**Plasmodium falciparum PF3D7_1132400 – Uncharacterized protein**

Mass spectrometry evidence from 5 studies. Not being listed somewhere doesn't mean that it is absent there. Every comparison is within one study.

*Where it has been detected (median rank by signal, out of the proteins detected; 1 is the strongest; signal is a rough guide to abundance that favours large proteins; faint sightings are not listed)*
  gametocytes  #1600 of 4300 (1 study)
  cultured cells  #2100 of 3500 (1 study)
  asexual blood stage (Plasmodium falciparum with Homo sapiens)  #4100 of 5900 (1 study)

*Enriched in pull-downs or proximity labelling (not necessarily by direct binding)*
  streptavidin pull-downs from asynchronous blood-stage Plasmodium falciparum parasites with endogenously tagged AP4 mu subunit and C-terminally fused miniTurbo | rapalog vs no rapalog (C-terminal miniTurbo) | 2.5-fold (n=2)
  streptavidin pull-downs from asynchronous blood-stage Plasmodium falciparum parasites with endogenously tagged AP4 mu subunit and N-terminally fused miniTurbo | rapalog vs no rapalog (N-terminal miniTurbo) | 3.4-fold (n=2)
  streptavidin pull-downs from Plasmodium falciparum 3D7 blood-stage parasites expressing 2xFKBP-PfVAP and FRB-miniTurbo | rapalog-induced miniTurbo recruitment to PfVAP vs no rapalog | 2.2-fold (n=3)